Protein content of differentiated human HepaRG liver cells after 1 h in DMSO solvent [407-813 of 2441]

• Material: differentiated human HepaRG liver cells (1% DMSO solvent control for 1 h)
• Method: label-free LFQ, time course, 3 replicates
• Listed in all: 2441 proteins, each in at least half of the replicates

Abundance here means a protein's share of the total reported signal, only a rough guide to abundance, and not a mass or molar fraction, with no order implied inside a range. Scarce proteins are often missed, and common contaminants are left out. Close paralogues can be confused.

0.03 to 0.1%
Alpha-aminoadipic semialdehyde synthase, mitochondrial (AASS); Short/branched chain specific acyl-CoA dehydrogenase, mitochondrial (ACADSB); Acetyl-CoA acetyltransferase, cytosolic (ACAT2); ATP-citrate synthase (ACLY); Cytoplasmic aconitate hydratase (ACO1); Acyl-coenzyme A thioesterase 1 (ACOT1); Long-chain-fatty-acid--CoA ligase 4 (ACSL4); Acetyl-coenzyme A synthetase, cytoplasmic (ACSS2); Acireductone dioxygenase (ADI1); Adenylate kinase isoenzyme 1 (AK1); GTP:AMP phosphotransferase AK3, mitochondrial (AK3); Adenylate kinase 4, mitochondrial (AK4).
Delta-aminolevulinic acid dehydratase (ALAD); Aldehyde dehydrogenase X, mitochondrial (ALDH1B1); Aminopeptidase N (ANPEP); AP-1 complex subunit gamma-1 (AP1G1); PRA1 family protein 3 (ARL6IP5); Bifunctional purine biosynthesis protein ATIC (ATIC); Sodium/potassium-transporting ATPase subunit beta-1 (ATP1B1); Sarcoplasmic/endoplasmic reticulum calcium ATPase 2 (ATP2A2); ATPase inhibitor, mitochondrial (ATP5IF1); ATP synthase F(0) complex subunit j, mitochondrial (ATP5MJ); Ataxin-10 (ATXN10); Branched-chain-amino-acid aminotransferase, mitochondrial (BCAT2).
Ester hydrolase C11orf54 (C11orf54); Calumenin (CALU); Cullin-associated NEDD8-dissociated protein 1 (CAND1); Adenylyl cyclase-associated protein 1 (CAP1); Calpain-2 catalytic subunit (CAPN2); Calpain small subunit 1 (CAPNS1); F-actin-capping protein subunit alpha-2 (CAPZA2); F-actin-capping protein subunit beta (CAPZB); Calcium-regulated heat-stable protein 1 (CARHSP1); T-complex protein 1 subunit beta (CCT2); T-complex protein 1 subunit gamma (CCT3); T-complex protein 1 subunit delta (CCT4).
T-complex protein 1 subunit epsilon (CCT5); T-complex protein 1 subunit zeta (CCT6A); T-complex protein 1 subunit eta (CCT7); T-complex protein 1 subunit theta (CCT8); Cell division control protein 42 homolog (CDC42); MICOS complex subunit MIC19 (CHCHD3); CDGSH iron-sulfur domain-containing protein 1 (CISD1); Chloride intracellular channel protein 1 (CLIC1); Clathrin heavy chain 1 (CLTC); Calponin-3 (CNN3); Carboxypeptidase D (CPD); Carbamoyl-phosphate synthase [ammonia], mitochondrial (CPS1).
Carnitine O-palmitoyltransferase 2, mitochondrial (CPT2); Carnitine O-acetyltransferase (CRAT); Cysteine and glycine-rich protein 1 (CSRP1); Cystatin-B (CSTB); Lysosomal protective protein (CTSA); Dipeptidyl peptidase 1 (CTSC); NADH-cytochrome b5 reductase 1 (CYB5R1); Cytochrome P450 4F11 (CYP4F11); Cytochrome P450 4F2 (CYP4F2); Lipoamide acyltransferase component of branched-chain alpha-keto acid dehydrogenase complex, mitochondrial (DBT); Dolichyl-diphosphooligosaccharide--protein glycosyltransferase 48 kDa subunit (DDOST); Delta(24)-sterol reductase (DHCR24).
7-dehydrocholesterol reductase (DHCR7); Dehydrogenase/reductase SDR family member 4 (DHRS4); Dehydrogenase/reductase SDR family member 7 (DHRS7); Dihydrolipoyllysine-residue acetyltransferase component of pyruvate dehydrogenase complex, mitochondrial (DLAT); 5-hydroxymethyl-dUMP N-hydrolase (DNPH1); Cytoplasmic dynein 1 heavy chain 1 (DYNC1H1); Dynein light chain 2, cytoplasmic (DYNLL2); Enoyl-CoA delta isomerase 2 (ECI2); EH domain-containing protein 1 (EHD1); Eukaryotic translation initiation factor 5 (EIF5); Bifunctional epoxide hydrolase 2 (EPHX2); Endoplasmic reticulum-Golgi intermediate compartment protein 1 (ERGIC1).
Electron transfer flavoprotein-ubiquinone oxidoreductase, mitochondrial (ETFDH); Ezrin (EZR); Ubiquitin-like FUBI-ribosomal protein eS30 fusion protein (FAU); NADPH:adrenodoxin oxidoreductase, mitochondrial (FDXR); Mitochondrial fission 1 protein (FIS1); Peptidyl-prolyl cis-trans isomerase FKBP1A (FKBP1A); Peptidyl-prolyl cis-trans isomerase FKBP3 (FKBP3); Filamin-B (FLNB); Flavin-containing monooxygenase 3 (FMO3); RNA-binding protein FUS (FUS); Glutaryl-CoA dehydrogenase, mitochondrial (GCDH); GTP cyclohydrolase 1 feedback regulatory protein (GCHFR).
Glutamate--cysteine ligase catalytic subunit (GCLC); Gamma-glutamyl hydrolase (GGH); Glutamine synthetase (GLUL); Guanine nucleotide-binding protein G(i) subunit alpha-2 (GNAI2); Guanine nucleotide-binding protein G(I)/G(S)/G(T) subunit beta-2 (GNB2); Aspartate aminotransferase, mitochondrial (GOT2); Alanine aminotransferase 1 (GPT); Glutathione S-transferase theta-1 (GSTT1); Histone H1.2 (H1-2); Histone H2B type 1-L (H2BC13/H2BC9/H2BC15/…); Hepatoma-derived growth factor (HDGF); Beta-hexosaminidase subunit beta (HEXB).
3-hydroxyisobutyrate dehydrogenase, mitochondrial (HIBADH); 3-hydroxyisobutyryl-CoA hydrolase, mitochondrial (HIBCH); Adenosine 5'-monophosphoramidase HINT2 (HINT2); HLA class I histocompatibility antigen, A alpha chain (HLA-A); High mobility group protein B1 (HMGB1); Heterogeneous nuclear ribonucleoprotein A1 (HNRNPA1/HNRNPA1L2); Heterogeneous nuclear ribonucleoprotein D0 (HNRNPD); Heterogeneous nuclear ribonucleoprotein F (HNRNPF); Heterogeneous nuclear ribonucleoprotein H (HNRNPH1); Heterogeneous nuclear ribonucleoprotein U (HNRNPU); Very-long-chain 3-oxoacyl-CoA reductase (HSD17B12); 17-beta-hydroxysteroid dehydrogenase type 6 (HSD17B6).
Hydroxysteroid dehydrogenase-like protein 2 (HSDL2); Protein HTATIP2 (HTATIP2); Isocitrate dehydrogenase [NAD] subunit alpha, mitochondrial (IDH3A); Isopentenyl-diphosphate Delta-isomerase 1 (IDI1); Ras GTPase-activating-like protein IQGAP1 (IQGAP1); Integrin beta-1 (ITGB1); Integrin beta-6 (ITGB6); Ketohexokinase (KHK); Cytosol aminopeptidase (LAP3); Vesicular integral-membrane protein VIP36 (LMAN2); Prolow-density lipoprotein receptor-related protein 1 (LRP1); Leucine-rich PPR motif-containing protein, mitochondrial (LRPPRC).
Leucine-rich repeat-containing protein 59 (LRRC59); Leukotriene A-4 hydrolase (LTA4H); Acyl-protein thioesterase 2 (LYPLA2); Methylcrotonoyl-CoA carboxylase subunit alpha, mitochondrial (MCCC1); Methylcrotonoyl-CoA carboxylase beta chain, mitochondrial (MCCC2); Methylmalonyl-CoA mutase, mitochondrial (MMUT); Mitochondrial pyruvate carrier 2 (MPC2); ATP synthase F(0) complex subunit a (MT-ATP6); C-1-tetrahydrofolate synthase, cytoplasmic (MTHFD1); Myotrophin (MTPN); Microsomal triglyceride transfer protein large subunit (MTTP); Myeloid-derived growth factor (MYDGF).
Myosin-14 (MYH14); Myosin light chain 3 (MYL3/MYL1); N-acetylneuraminate-9-phosphate synthase (NANS); Asparagine--tRNA ligase, cytoplasmic (NARS1); NAD(P)H-hydrate epimerase (NAXE); Protein NDRG2 (NDRG2); NADH dehydrogenase [ubiquinone] 1 alpha subcomplex subunit 10, mitochondrial (NDUFA10); NADH dehydrogenase [ubiquinone] 1 alpha subcomplex subunit 8 (NDUFA8); Acyl carrier protein, mitochondrial (NDUFAB1); NADH dehydrogenase [ubiquinone] 1 beta subcomplex subunit 10 (NDUFB10); NADH dehydrogenase [ubiquinone] 1 beta subcomplex subunit 4 (NDUFB4); NADH dehydrogenase [ubiquinone] 1 beta subcomplex subunit 5, mitochondrial (NDUFB5).
NADH dehydrogenase [ubiquinone] 1 beta subcomplex subunit 9 (NDUFB9); NADH-ubiquinone oxidoreductase 75 kDa subunit, mitochondrial (NDUFS1); NADH dehydrogenase [ubiquinone] iron-sulfur protein 2, mitochondrial (NDUFS2); NADH dehydrogenase [ubiquinone] iron-sulfur protein 8, mitochondrial (NDUFS8); Ubiquitin-like protein NEDD8 (NEDD8); Na(+)/H(+) exchange regulatory cofactor NHE-RF1 (NHERF1); Nucleoside diphosphate kinase A (NME1); Non-POU domain-containing octamer-binding protein (NONO); NPC intracellular cholesterol transporter 2 (NPC2); OCIA domain-containing protein 1 (OCIAD1); 2-oxoglutarate dehydrogenase complex component E1 (OGDH); Alpha-1-acid glycoprotein 1 (ORM1).
Proliferation-associated protein 2G4 (PA2G4); Polyadenylate-binding protein 1 (PABPC1/PABPC3); Bifunctional phosphoribosylaminoimidazole carboxylase/phosphoribosylaminoimidazole succinocarboxamide synthetase (PAICS); Pyruvate carboxylase, mitochondrial (PC); Poly(rC)-binding protein 2 (PCBP2); Propionyl-CoA carboxylase beta chain, mitochondrial (PCCB); Prenylcysteine oxidase 1 (PCYOX1); Pyridoxal kinase (PDXK); Retrotransposon-derived protein PEG10 (PEG10); Xaa-Pro dipeptidase (PEPD); 6-phosphogluconolactonase (PGLS); Phosphopentomutase (PGM2).
Membrane-associated progesterone receptor component 1 (PGRMC1); Phosphatidylinositol 3-kinase regulatory subunit alpha (PIK3R1); Plectin (PLEC); Pyridoxine-5'-phosphate oxidase (PNPO); Peptidyl-prolyl cis-trans isomerase F, mitochondrial (PPIF); Serine/threonine-protein phosphatase 2A catalytic subunit beta isoform (PPP2CB); Serine/threonine-protein phosphatase 2A 65 kDa regulatory subunit A alpha isoform (PPP2R1A); cAMP-dependent protein kinase type II-alpha regulatory subunit (PRKAR2A); Proteasome subunit alpha type-1 (PSMA1); Proteasome subunit alpha type-2 (PSMA2); Proteasome subunit alpha type-6 (PSMA6); Proteasome subunit alpha type-7 (PSMA7).
Proteasome subunit beta type-1 (PSMB1); Proteasome subunit beta type-4 (PSMB4); Polypyrimidine tract-binding protein 1 (PTBP1); Prostaglandin E synthase 3 (PTGES3); Parathymosin (PTMS); Glycogen phosphorylase, liver form (PYGL); Dihydropteridine reductase (QDPR); Ras-related protein Rab-10 (RAB10); Ras-related protein Rab-11B (RAB11B); Ras-related protein Rab-5C (RAB5C); Ras-related C3 botulinum toxin substrate 1 (RAC1/RAC3); Radixin (RDX).
Rho-related GTP-binding protein RhoC (RHOC); Large ribosomal subunit protein eL33 (RPL35A); Large ribosomal subunit protein eL36 (RPL36); Ribosomal protein eL42-like (RPL36AL); Large ribosomal subunit protein eL43 (RPL37A); Large ribosomal subunit protein eL38 (RPL38); Dolichyl-diphosphooligosaccharide--protein glycosyltransferase subunit 2 (RPN2); Small ribosomal subunit protein eS10 (RPS10); Small ribosomal subunit protein uS11 (RPS14); Small ribosomal subunit protein uS5 (RPS2); Small ribosomal subunit protein uS12 (RPS23); Ubiquitin-ribosomal protein eS31 fusion protein (RPS27A).
Small ribosomal subunit protein eS28 (RPS28); Reticulon-4 (RTN4); Protein S100-A9 (S100A9); Serum amyloid A-1 protein (SAA1); Small COPII coat GTPase SAR1A (SAR1A); Lysosome membrane protein 2 (SCARB2); Saccharopine dehydrogenase-like oxidoreductase (SCCPDH); Vesicle-trafficking protein SEC22b (SEC22B); Septin-11 (SEPTIN11); Septin-7 (SEPTIN7); Septin-9 (SEPTIN9); Splicing factor, proline- and glutamine-rich (SFPQ).
Sideroflexin-1 (SFXN1); Electrogenic aspartate/glutamate antiporter SLC25A13, mitochondrial (SLC25A13); Staphylococcal nuclease domain-containing protein 1 (SND1); Serine/arginine-rich splicing factor 2 (SRSF2); Serine/arginine-rich splicing factor 3 (SRSF3); Serine/arginine-rich splicing factor 6 (SRSF6); Translocon-associated protein subunit delta (SSR4); Stomatin (STOM); Surfeit locus protein 4 (SURF4); T-complex protein 1 subunit alpha (TCP1); Mitochondrial import inner membrane translocase subunit Tim13 (TIMM13); Triokinase/FMN cyclase (TKFC).
Talin-1 (TLN1); Transmembrane emp24 domain-containing protein 7 (TMED7); Thymosin beta-10 (TMSB10); Mitochondrial import receptor subunit TOM70 (TOMM70); Thioredoxin domain-containing protein 5 (TXNDC5); Ubiquitin-conjugating enzyme E2 N (UBE2N); UDP-glucuronosyltransferase 2B15 (UGT2B15); Cytochrome b-c1 complex subunit 8 (UQCRQ); Uroporphyrinogen decarboxylase (UROD); WD repeat-containing protein 1 (WDR1).

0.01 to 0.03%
Palmitoyl-protein thioesterase ABHD10, mitochondrial (ABHD10); Peroxisomal acyl-coenzyme A oxidase 1 (ACOX1); Low molecular weight phosphotyrosine protein phosphatase (ACP1); Acyl-CoA synthetase short-chain family member 3, mitochondrial (ACSS3); Alpha-actinin-1 (ACTN1); Alpha-centractin (ACTR1A); All-trans-retinol dehydrogenase [NAD(+)] ADH4 (ADH4); Afadin (AFDN); Mitochondrial inner membrane m-AAA protease component AFG3L2 (AFG3L2); CD166 antigen (ALCAM); Succinate-semialdehyde dehydrogenase, mitochondrial (ALDH5A1); Acidic leucine-rich nuclear phosphoprotein 32 family member B (ANP32B); Annexin A11 (ANXA11); AP-2 complex subunit beta (AP2B1); Acylamino-acid-releasing enzyme (APEH); DNA repair nuclease/redox regulator APEX1 (APEX1); MICOS complex subunit MIC27 (APOOL); ADP-ribosylation factor 4 (ARF4); Actin-related protein 2/3 complex subunit 2 (ARPC2); Actin-related protein 2/3 complex subunit 4 (ARPC4); Aspartyl/asparaginyl beta-hydroxylase (ASPH); V-type proton ATPase catalytic subunit A (ATP6V1A); 2-oxoisovalerate dehydrogenase subunit alpha, mitochondrial (BCKDHA); 2-oxoisovalerate dehydrogenase subunit beta, mitochondrial (BCKDHB); Dehydrogenase/reductase SDR family member 6 (BDH2); Basigin (BSG); Transcription factor BTF3 (BTF3); Carbonic anhydrase 2 (CA2).
Ceramide synthase 2 (CERS2); Cytoskeleton-associated protein 4 (CKAP4); Chloride intracellular channel protein 4 (CLIC4); Citramalyl-CoA lyase, mitochondrial (CLYBL); Cytochrome c oxidase assembly factor 3 homolog, mitochondrial (COA3); Copine-3 (CPNE3); Catenin beta-1 (CTNNB1); Cytochrome P450 2C9 (CYP2C9); N(G),N(G)-dimethylarginine dimethylaminohydrolase 1 (DDAH1); ATP-dependent RNA helicase DDX1 (DDX1); D-glutamate cyclase, mitochondrial (DGLUCY); Dipeptidyl peptidase 3 (DPP3); Ethylmalonyl-CoA decarboxylase (ECHDC1); Enoyl-CoA delta isomerase 1, mitochondrial (ECI1); Eukaryotic translation initiation factor 1 (EIF1); Eukaryotic translation initiation factor 1A, X-chromosomal (EIF1AX/EIF1AY); Eukaryotic translation initiation factor 2 subunit 3 (EIF2S3/EIF2S3B); Eukaryotic initiation factor 4A-II (EIF4A2); Eukaryotic translation initiation factor 4H (EIF4H); Persulfide dioxygenase ETHE1, mitochondrial (ETHE1); Ethanolamine kinase 2 (ETNK2); Oxaloacetate tautomerase FAHD1, mitochondrial (FAHD1); Oxaloacetate tautomerase FAHD2A, mitochondrial (FAHD2A/FAHD2B); Protein FAM162A (FAM162A); Far upstream element-binding protein 1 (FUBP1); Tissue alpha-L-fucosidase (FUCA1); Glutathione hydrolase 5 proenzyme (GGT5); Beta-galactosidase (GLB1).
Glyoxalase domain-containing protein 4 (GLOD4); Glycine N-acyltransferase (GLYAT); Guanine nucleotide-binding protein G(I)/G(S)/G(O) subunit gamma-12 (GNG12); GrpE protein homolog 1, mitochondrial (GRPEL1); Maleylacetoacetate isomerase (GSTZ1); Histone H2A type 2-A (H2AC18/H2AC20); GDH/6PGL endoplasmic bifunctional protein (H6PD); Very-long-chain (3R)-3-hydroxyacyl-CoA dehydratase 3 (HACD3); Beta-hexosaminidase subunit alpha (HEXA); Heterogeneous nuclear ribonucleoproteins A2/B1 (HNRNPA2B1); Heat shock 70 kDa protein 4 (HSPA4); Isoleucine--tRNA ligase, mitochondrial (IARS2); Isocitrate dehydrogenase [NAD] subunit beta, mitochondrial (IDH3B); Isocitrate dehydrogenase [NAD] subunit gamma, mitochondrial (IDH3G); Inosine-5'-monophosphate dehydrogenase 2 (IMPDH2); Ras GTPase-activating-like protein IQGAP2 (IQGAP2); Isochorismatase domain-containing protein 2 (ISOC2); Alpha-ketoglutarate dehydrogenase component 4 (KGD4); Kinesin-1 heavy chain (KIF5B); Endoribonuclease LACTB2 (LACTB2); Lysosome-associated membrane glycoprotein 1 (LAMP1); LIM and SH3 domain protein 1 (LASP1); Mitochondrial proton/calcium exchanger protein (LETM1); Prelamin-A/C (LMNA); Lon protease homolog, mitochondrial (LONP1); ADP-ribose glycohydrolase MACROD1 (MACROD1); Mesencephalic astrocyte-derived neurotrophic factor (MANF); Microtubule-associated protein 4 (MAP4).
MICOS complex subunit MIC13 (MICOS13); 3-mercaptopyruvate sulfurtransferase (MPST); Mitochondrial amidoxime reducing component 2 (MTARC2); Unconventional myosin-Ic (MYO1C); Nascent polypeptide-associated complex subunit alpha, muscle-specific form (NACA); Nucleosome assembly protein 1-like 4 (NAP1L4); NADH dehydrogenase [ubiquinone] 1 alpha subcomplex subunit 13 (NDUFA13); NADH dehydrogenase [ubiquinone] 1 alpha subcomplex subunit 5 (NDUFA5); NADH dehydrogenase [ubiquinone] 1 alpha subcomplex subunit 6 (NDUFA6); NADH dehydrogenase [ubiquinone] 1 beta subcomplex subunit 1 (NDUFB1); NADH dehydrogenase [ubiquinone] iron-sulfur protein 7, mitochondrial (NDUFS7); 5'-nucleotidase domain-containing protein 1 (NT5DC1); Nucleobindin-1 (NUCB1); Nuclear migration protein nudC (NUDC); ADP-sugar pyrophosphatase (NUDT5); Nuclear transport factor 2 (NUTF2); Obg-like ATPase 1 (OLA1); Platelet-activating factor acetylhydrolase IB subunit alpha2 (PAFAH1B2); Protein-L-isoaspartate(D-aspartate) O-methyltransferase (PCMT1); Programmed cell death protein 6 (PDCD6); Programmed cell death 6-interacting protein (PDCD6IP); PDZ and LIM domain protein 5 (PDLIM5); Na(+)/H(+) exchange regulatory cofactor NHE-RF3 (PDZK1/PDZK1P1); Membrane-associated progesterone receptor component 2 (PGRMC2); Plastin-3 (PLS3); Periplakin (PPL); Serine/threonine-protein phosphatase PP1-beta catalytic subunit (PPP1CB); Lysosomal Pro-X carboxypeptidase (PRCP).
cAMP-dependent protein kinase catalytic subunit beta (PRKACB); Endothelial protein C receptor (PROCR); Proteasome subunit alpha type-3 (PSMA3); Proteasome subunit beta type-2 (PSMB2); Proteasome subunit beta type-3 (PSMB3); 26S proteasome non-ATPase regulatory subunit 11 (PSMD11); 26S proteasome non-ATPase regulatory subunit 4 (PSMD4); Prostaglandin E synthase 2 (PTGES2); Ras-related protein Rab-14 (RAB14); Ras-related protein Rab-1B (RAB1B); Ras-related protein Rab-7a (RAB7A); Ran-specific GTPase-activating protein (RANBP1); Reticulocalbin-1 (RCN1); Receptor expression-enhancing protein 6 (REEP6); Transforming protein RhoA (RHOA); Ribonuclease inhibitor (RNH1); Aminopeptidase B (RNPEP); Large ribosomal subunit protein eL29 (RPL29); Large ribosomal subunit protein eL39 (RPL39/RPL39P5); Ribosomal protein eS27-like (RPS27L); Ribosome-binding protein 1 (RRBP1); RNA-splicing ligase RtcB homolog (RTCB); Reticulon-3 (RTN3); Sorting and assembly machinery component 50 homolog (SAMM50); Serine--tRNA ligase, cytoplasmic (SARS1); Protein SCO1 homolog, mitochondrial (SCO1); Protein SEC13 homolog (SEC13); Protein transport protein Sec23A (SEC23A).
Septin-10 (SEPTIN10); SERPINE1 mRNA-binding protein 1 (SERBP1); Mitochondrial carnitine/acylcarnitine carrier protein (SLC25A20); Mitochondrial glutamate carrier 1 (SLC25A22); Mitochondrial adenyl nucleotide antiporter SLC25A24 (SLC25A24); SRA stem-loop-interacting RNA-binding protein, mitochondrial (SLIRP); Mitochondrial inner membrane m-AAA protease component paraplegin (SPG7); Sorcin (SRI); Signal recognition particle 14 kDa protein (SRP14); Stomatin-like protein 2, mitochondrial (STOML2); Activated RNA polymerase II transcriptional coactivator p15 (SUB1); Succinate--CoA ligase [ADP-forming] subunit beta, mitochondrial (SUCLA2); Inactive C-alpha-formylglycine-generating enzyme 2 (SUMF2); Synaptojanin-2-binding protein (SYNJ2BP); Very-long-chain enoyl-CoA reductase (TECR); Transmembrane emp24 domain-containing protein 2 (TMED2); Transmembrane emp24 domain-containing protein 9 (TMED9); Transmembrane protein 214 (TMEM214); Tumor protein D54 (TPD52L2); Heat shock protein 75 kDa, mitochondrial (TRAP1); Triple functional domain protein (TRIO); Ubiquitin-fold modifier 1 (UFM1); UDP-glucose:glycoprotein glucosyltransferase 1 (UGGT1); UDP-glucuronosyltransferase 1A7 (UGT1A7); Cytochrome b-c1 complex subunit 6, mitochondrial (UQCRH); Vesicle-associated membrane protein-associated protein A (VAPA); Valine--tRNA ligase (VARS1); Vinculin (VCL).
14-3-3 protein eta (YWHAH).